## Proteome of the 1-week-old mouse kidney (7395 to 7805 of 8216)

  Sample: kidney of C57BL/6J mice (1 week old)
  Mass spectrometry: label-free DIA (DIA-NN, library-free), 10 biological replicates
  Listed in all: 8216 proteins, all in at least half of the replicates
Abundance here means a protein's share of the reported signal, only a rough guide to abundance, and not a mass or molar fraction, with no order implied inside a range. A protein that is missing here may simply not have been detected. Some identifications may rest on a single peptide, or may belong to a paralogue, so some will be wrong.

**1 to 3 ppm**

  Aagab
  Aar2
  Abcc9
  Abraxas1
  Acacb
  Actr5
  Acvr1
  Adck5
  Adcy9
  Adgrl4
  Aebp2
  Aif1
  Alkbh7
  Alyref2
  Ammecr1l
  Ankrd40
  Anln
  Aoah
  Ap1s2
  Ap4m1
  Ap4s1
  Ap5z1
  Arfgef3
  Arhgap6
  Arhgef25
  Armcx1
  Armcx2
  Armcx4
  Arrb2
  Asf1b
  Atf2
  Atf7
  Atg12
  Atp13a3
  Atp9b
  Bace1
  Bach1
  Banp
  Bcl2l2
  Bnip3
  Brf1
  Bri3
  Bspry
  C1qb
  Casz1
  Cbx8
  Cby1
  Ccdc126
  Ccdc88b
  Ccdc88c
  Ccnl1
  Ccnl2
  Cd300lg
  Cdc37l1
  Cdc42ep2
  Cdc42se2
  Cdyl2
  Ceacam1
  Cep192
  Cfp
  Chac2
  Chek1
  Chn2
  Chpf2
  Chtf18
  Cib1
  Cir1
  Clasrp
  Clcn3
  Cldn16
  Clmp
  Cln8
  Clspn
  Cnot4
  Cnst
  Cpeb2
  Cpne7
  Cradd
  Crls1
  Csdc2
  Ctdnep1
  Cuzd1
  Cyp4f16
  Dcaf6
  Dck
  Dcp2
  Ddo
  Ddr2
  Ddx24
  Ddx31
  Ddx51
  Ddx55
  Dhx32
  Dkk3
  Dnah5
  Dpy19l3
  Dsn1
  Ecd
  Edem2
  Ehbp1
  Eif1b
  Eif2ak3
  Elk3
  Ell
  Ep300
  Epb42
  Epc1
  Epc2
  Ercc1
  Ess2
  Exd2
  Ext2
  Ezh2
  Fam110a
  Fam171a1
  Fap
  Fat4
  Fem1b
  Fgd3
  Fig4
  Fkbp14
  Flrt3
  Fmc1
  Fry
  Fundc1
  Fv1
  Gan
  Gap43
  Gas1
  Gatad1
  Gemin8
  Glce
  Gm1604b
  Gnaz
  Gnptg
  Grk5
  Grm8
  Gskip
  Gstcd
  Gtpbp10
  Gtpbp2
  Gtpbp3
  H1-6
  Hapln4
  Haus3
  Haus6
  Haus7
  Haus8
  Hbb-y
  Hcn2
  Hdac10
  Helz2
  Hmces
  Hps3
  Hvcn1
  Ifit1bl1
  Ift20
  Ift81
  Igf1
  Igkv10-95
  Igkv2-109
  Igkv8-19
  Igkv9-120
  Igkv9-124
  Iglc1
  Il12b
  Inip
  Ip6k1
  Ipcef1
  Iqsec2
  Jam2
  Jund
  Katnb1
  Kdelr2
  Kiaa2013
  Kif2c
  Kit
  Klf13
  Klf3
  Kmt2d
  Kri1
  Krit1
  Larp1b
  Lcor
  Ldlr
  Leprotl1
  Lipt1
  Lpin2
  Lrg1
  Lrrc14
  Lrsam1
  LRWD1
  Lzts3
  M1ap
  Mad2l1bp
  Maf
  Map1lc3a
  Map2k5
  Map3k11
  Mb21d2
  Mblac1
  Mbtd1
  Mcf2l
  Med13
  Med19
  Med21
  Med22
  Mettl14
  Mettl7a3
  Mex3a
  Mfsd3
  Mfsd5
  Mgrn1
  Micu3
  Mllt10
  Mospd1
  Mphosph8
  Mrs2
  Mrtfa
  Msantd2
  Msrb1
  Mterf2
  Myo9a
  N4bp1
  Narf
  Nav1
  Nav2
  Nav3
  Ncapg2
  Ndufaf6
  Nfatc2
  Nfatc2ip
  Nfrkb
  Nfx1
  Nkrf
  Nlgn3
  Notch1
  Notch3
  Nsl1
  Nsun6
  Ntn4
  Nup42
  Odf2
  Ogfod1
  Orc4
  Orc5
  Osbpl10
  Parp10
  Parp14
  Patl1
  Pex12
  Pgcka1
  Pglyrp1
  Phf21a
  Phkg2
  Phlda1
  Phldb3
  Phospho2
  Pias4
  Pik3cb
  Pitpnm1
  Pkia
  Pla2g6
  Plcl2
  Pld1
  Plekhm1
  Pole
  Pole4
  Polr1a
  Polr3a
  Polr3e
  Pomt2
  Ppfibp2
  Ppp4r3b
  Prr14
  Pstk
  Ptcd1
  Ptpn3
  Pycr1
  Pyurf
  Q3U6N9 UPF0488 protein C8orf33 homolog
  Q3UE31 Uncharacterized protein KIAA0930 homolog
  Q5XFZ0 UPF0711 protein C18orf21 homolog
  Q8R3Y5 Uncharacterized protein C19orf47 homolog
  Q922M7 Ashwin
  Q9D9H8 Mitochondrial protein C2orf69 homolog
  R3hcc1
  Rab28
  Rab2b
  Rasa2
  Rassf8
  Rb1
  Rb1cc1
  Rbl2
  Rbmx2
  Reep4
  Retnlg
  Rgp1
  Rgs19
  Rhbdd2
  Rin2
  Riok1
  Rit1
  Rmdn2
  Rnd3
  Rnf149
  Rnf34
  Rpf1
  Rps6kc1
  Rrad
  Rragd
  Rrm2b
  Rrp7a
  Rsad2
  Rsbn1
  Rsbn1l
  Samd1
  Scaper
  Scel
  Sde2
  Sec14l1
  Sema7a
  She
  Shprh
  Shroom4
  Sipa1l2
  Sirt4
  Slc13a1
  Slc19a3
  Slc23a2
  Slc25a25
  Slc25a31
  Slc26a2
  Slc35d1
  Slc39a1
  Slc39a5
  Slco3a1
  Slx9
  Smarca1
  Smoc2
  Smpdl3b
  Snx14
  Sp110
  Sufu
  Sytl5
  Szt2
  Taf1
  Taf10
  Taf13
  Taf6l
  Tas2r123
  Tasor
  Tbc1d2
  TCAIM
  Tenm3
  Tff2
  Tie1
  Tlk2
  Tmcc1
  Tmem102
  Tmem143
  Tmem234
  Tmem242
  Tmem50a
  Tmem50b
  Tmem53
  Tnfaip1
  Tor4a
  Traf7
  Trappc6a
  Treh
  Trim27
  Trim65
  Ttc28
  Ttc5
  Ttc9
  Ttyh3
  Tusc1
  Tyw5
  Ugt8
  Upf3b
  Urb1
  Usb1
  Usp11
  Usp22
  Utp11
  Vash1
  Vasn
  Vav3
  Vps54
  Vwa1
  Wdr24
  Wdr83
  Wdr89
  Xlr4a
  Xpr1
  Zbtb1
  Zbtb44
  Zcchc17
  Zfp57
  Zfyve27
  Znf219
  Znf280d
  Znf318
  Znf524
  Znf618
  Znf687
  Zrsr2
  Zswim4
  Zwilch
  Zyg11b